Pyy (Peptide YY) in Mus musculus

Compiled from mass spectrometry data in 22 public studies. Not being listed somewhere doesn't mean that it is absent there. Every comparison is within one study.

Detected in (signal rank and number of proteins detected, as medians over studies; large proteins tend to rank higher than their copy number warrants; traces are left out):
  pancreatic islets — rank 200 of 5500 (7 studies, 10 to 1500)
  intestinal crypts — rank 400 of 4100 (1 study)
  pancreatic beta cells — rank 610 of 2700 (2 studies, 50 to 1200)
  pancreas — rank 1300 of 3700 (2 studies, 40 to 2500)
  colon — rank 2500 of 8200 (4 studies, 400 to 4200)
  colon epithelium (Mus musculus with Citrobacter rodentium) — rank 3000 of 6300 (1 study)
  colon epithelial cells — rank 3000 of 5800 (2 studies, 2300 to 3700)

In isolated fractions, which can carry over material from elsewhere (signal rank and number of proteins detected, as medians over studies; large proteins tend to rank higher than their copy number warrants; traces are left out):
  pancreatic islets, culture medium — rank 12 of 110 (1 study)
  pancreatic islets, crinosomes — rank 12 of 40 (1 study)
  pancreas, peptide fraction (molecular weight cut-off filtrate) — rank 120 of 510 (1 study)

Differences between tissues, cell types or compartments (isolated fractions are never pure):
  distal vs proximal colon epithelium, in Mus musculus: quantified only in distal colon (n=4)